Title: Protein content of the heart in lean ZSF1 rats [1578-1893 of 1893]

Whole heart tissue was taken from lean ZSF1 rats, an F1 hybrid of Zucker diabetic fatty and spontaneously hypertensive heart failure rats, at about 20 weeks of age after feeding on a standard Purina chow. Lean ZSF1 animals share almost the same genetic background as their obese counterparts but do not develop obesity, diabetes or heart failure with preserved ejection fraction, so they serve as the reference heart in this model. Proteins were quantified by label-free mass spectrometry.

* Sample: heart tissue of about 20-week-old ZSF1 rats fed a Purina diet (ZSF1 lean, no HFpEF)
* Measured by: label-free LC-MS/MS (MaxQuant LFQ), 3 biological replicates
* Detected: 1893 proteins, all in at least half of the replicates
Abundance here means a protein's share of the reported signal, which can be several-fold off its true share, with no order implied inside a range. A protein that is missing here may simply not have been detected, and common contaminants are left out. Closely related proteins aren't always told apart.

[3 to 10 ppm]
gene name	protein id
A0A0G2K8L9	A0A0G2K8L9
Aak1	P0C1X8
Abhd11	D3ZXK4
Abhd16a	Q6MG55
Acly	P16638
Acox3	Q63448
Acss2	G3V9U0
Ago2	Q9QZ81
Agt	P01015
Ahcyl1	B5DFN2
Aimp2	Q32PX2
Akt2	P47197
Alpk3	D3ZH28
Anp32e	Q5XIE0
Ap3d1	B5DFK6
Ap3m1	P53676
Apmap	Q7TP48
Arf4	P61751
Arhgef7	O55043
Armc10	B1WBW4
Arpc5	Q4KLF8
Asph	A0A096MJA9
Atl2	F1LQ09
Atox1	Q9WUC4
Atp1b3	Q63377
Atp2b1	P11505
Atxn2	F1M049
Bcap29	Q5XIU4
C5	P08650
Ca3	P14141
Cacna2d2	Q8CFG6
Cd48	P10252
Cfi	Q9WUW3
Ciapin1	Q5XID1
Ckap5	F1M949
Clasp1	A0A0G2JTD7
Clasp2	Q99JD4
Clic1	Q6MG61
Cma1	P50339
Cmas	P69060
Col14a1	D3ZZT9
Cops3	Q68FW9
Cops7a	G3V8Z9
Coro1c	G3V624
Cotl1	B0BNA5
Cpa3	P21961
Cpox	Q3B7D0
Crkl	Q5U2U2
Csnk1a1	P97633
Ctnna3	B2RYN9
Ctnnd1	D3ZZZ9
Dhx15	D3ZD97
Dnajb11	Q6TUG0
Dpp7	Q9EPB1
Dync1li2	Q62698
Eef1b2	A6IPG1
Ehbp1l1	A0A0G2K6R8
Ehhadh	P07896
Eif3e	Q641X8
Eif3f	D4AC36
Eif3m	D3ZAZ0
Eif4g2	F1LN59
Eif5	Q07205
Enpep	P50123
Entpd1	P97687
Eps15l1	D3ZJR1
Erap1	Q9JJ22
Ero1a	Q8R4A1
Fbl	P22509
Fbxo6	Q923V4
Fgf1	P61149
Fhod3	F1LRX2
Fitm2	D3ZWT2
Flad1	D4A4P4
Flii	Q5RKI5
Fmo1	P36365
Fn3krp	B2RYN1
G3bp2	Q6AY21
Gfus	G3V762
Glg1	Q62638
Gmppb	D4A746
Gnaq	P82471
Gorasp2	Q9R064
Gpc4	Q642B0
Gpcpd1	Q80VJ4
Gps1	P97834
Gpsm1	Q9R080
Grhpr	B0BN46
Gss	P46413
Gstt2	P30713
Gtpbp1	D2XV59
Hacd1	F1LSK3
Hdgfl3	Q923W4
Higd2a	B2GV65
Hnrnpr	Q566E4
Hnrnpul1	D4A962
Hnrnpul2	D4ABT8
Icam2	Q6AXM6
Ier3ip1/Hdhd2	P85007
Ilf2	Q7TP98
Ilf3	Q9JIL3
Ilvbl	D4ACG2
Inppl1	Q9WVR3
Isca1	Q80W96
Iscu	B2RZ79
Itga6	G3V667
Itsn1	Q9WVE9
Khdrbs1	Q91V33
Klc1	P37285
Kpna1/Kpna5	P83953
Kpna2	Q6P6T9
Kpna4	Q56R17
Lancl2	Q68FQ9
Lcp1	Q5XI38
Lgalsl	B4F7A3
Lgmn	Q9R0J8
Lin7c/Lin7a	Q792I0
Lipe	P15304
Luc7l2	B2RYP6
Map1lc3a	Q6XVN8
Map2k2	P36506
Mapk14	P70618
Mapk9/Mapk10	P49186
Mapre3	Q5XIT1
Marcks	P30009
Mars1	D3Z941
Mcu	A0A0G2K059
Mesd	Q5U2R7
Micall1	D3ZQL6
Mief2	D3ZS35
Mlf2	D3ZPN3
Mmrn2	D4ABX6
Mpp7	Q5U2Y3
Mrpl21	D3ZMR9
Mrpl37	Q6AXT0
Mrpl48	D3ZDX7
Mrps2	D3ZY44
Mrps23	D3ZIN7
Mrps30	D4A833
Mrps31	B0BN56
Msi2	F1LWE6
Mt-cyb	P00159
Mtarc2	O88994
Mtif2	F7FDM3
Mtor	P42346
Mtx1	A0A0G2JU49
Myh10	Q9JLT0
Myo1d	Q63357
Myot	M0RCF7
Nap1l1	Q9Z2G8
Ndufaf2	A0A0G2JZF6
Ndufaf7	Q5XI79
Nedd4l	F1LRN8
Nfu1	D3ZA85
Ngp	D3ZY96
Nisch	Q4G017
Nmnat3	F7F588
Nomo1	D3ZSA9
Nrdc	P47245
Nrp1	Q9QWJ9
Oga	Q8VIJ5
Orm1	P02764
Pabpc1	Q9EPH8
Pafah1b2	O35264
Pak2	Q64303
Parp3	Q5U2U3
Pars2	Q5M7W7
Pcyt1a/Pcyt1b	P19836
Pdap1	Q62785
Pdcd6	G3V7W1
Pde3a	Q62865
Pdf	F1LVY9
Pdlim7	Q9Z1Z9
Pdxk	O35331
Pelo	Q5XIP1
Pi4k2a	Q99M64
Pin1	B0BNL2
Podxl	Q9WTQ2
Ppox	D3ZVN7
Ppp1r2	P50411
Ppp2r5d	F1MAA3
Pptc7	D4A520
Prpf19	Q9JMJ4
Prpf8	G3V6H2
Prune1	Q6AYG3
Psmd8	F1LMQ3
Ptgis	Q62969
Ptrh2	Q5XI86
Pxn	Q66H76
Pycr3	Q5PQJ6
Qrsl1	Q5FWT5
Rab12	P35284
Rab18	Q5EB77
Rab5c	B0BNK1
Rab8a	P35280
Rabggta	Q08602
Ralb	P36860
Raly	Q5PQR0
Ranbp3	M0R920
Raph1	D4ADX8
Rbm14	M0R9Q1
Rbmx	Q4V898
Rbp1	P02696
Rcsd1	F1M4V3
Rer1	Q498C8
RGD1302996	Q6MG12
Rhot2	Q7TSA0
Ripor2/Ftl1	Q7TP54
Rnf123	D3ZXK7
Rnh1	P29315
Ro60	D3ZRN5
Rpia	D4A7L6
Rps21	P05765
Rps26	P62856
Rps5	P24050
Rraga/RragB	Q63486
Rragc	Q0D2L6
Rsu1	D4A8F2
S100a9	P50116
Scamp1	P56603
Scrn2	Q6AYR8
Sec13	Q5XFW8
Serhl2	D4A071
Serpina3m	Q63556
Serpina6	P31211
Serpinf1	Q80ZA3
Setd3	G3V6U9
Sf3b3	E9PT66
Sirt2	Q5RJQ4
Skic8	Q4V7A0
Slc25a10	O89035
Slc44a2	B4F795
Sncg	Q63544
Snrnp200	F1LNJ2
Snx5	B1H267
Sorbs3	Q5XIL4
Spr	P18297
Ssb	P38656
Ssr4	Q07984
Steap4	Q4V8K1
Stk39	O88506
Sun2	D3ZTT7
Surf1	Q9QXU2
Tars1	Q5XHY5
Tesc	D3ZTN1
Thnsl2	Q5M7T9
Thrap3	Q5M7V8
Timm17a	O35092
Timm8a	Q9WVA1
Tiprl	A2VCX1
Tmem182	D3ZZT3
Tmem43	Q5XIP9
Tmod4	D3ZSG3
Tmt1a	Q3KRE2
Tmx2	Q5XIK2
Tnpo1	F1LQP9
Tollip	A2RUW1
Tomm22	Q75Q41
Top1	Q9WUL0
Tpd52l1	Q499Q2
Tprg1l	A8WCF8
Tra2b	P62997
Trabd	D3ZML4
Tspan8	O55158
Txndc5	D3ZZC1
Uba3	Q99MI7
Uba5	Q5M7A4
Uba6	D4A8H3
Ube2d2/Ube2d3/Ube2d2b/…	P62839
Usp4	B2GUZ1
Usp47	F1MAA1
Vps45	O08700
Vwf	Q62935
Wars2	F1M8H2

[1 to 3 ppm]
symbol	accession
Abhd12	Q6AYT7
Acbd3	Q7TNY6
Akr1c9	P23457
Arvcf	B4F7F3
Carnmt1	Q5BJZ6
Cdh5	F1M7E5
Cnp	P13233
Drg2	A0A0G2KAI8
Dusp23	D3ZRL3
Eif2ak2	Q63184
Elac2	Q8CGS5
Etl4	M0R5H1
Fam114a2	D3ZC89
Gaa	Q6P7A9
Gcat	A0A0G2K2Q2
Hax1	Q7TSE9
Ifgga2l1	Q5FVQ6
L3hypdh	D3ZV91
M6pr	Q6AY20
Mcam	Q9EPF2
Mcts1	Q4G009
Mrps25	Q4QR80
Mrps27	D4A3E8
Myl1	P02600
Ndufaf4	Q9NQR8
Nrbp1	Q3SWT7
Nt5dc3	D3ZAI6
Parva	Q9HB97
Pfn2	Q9EPC6
Poglut3	Q566E5
Ppm1k	A6K136
Ppp1r13l	F1LW07
Ppp1r3d	D3ZZ26
Prkab2	Q9QZH4
Rbm39	Q5BJP4
Rps6ka1	Q63531
Serpina10	Q62975
Slc25a19	Q6AYL0
Srpra	Q3KRC3
Stat5b/Stat5a	P52632
Tm9sf4	Q4KLL4
Vps13c	D4A4K4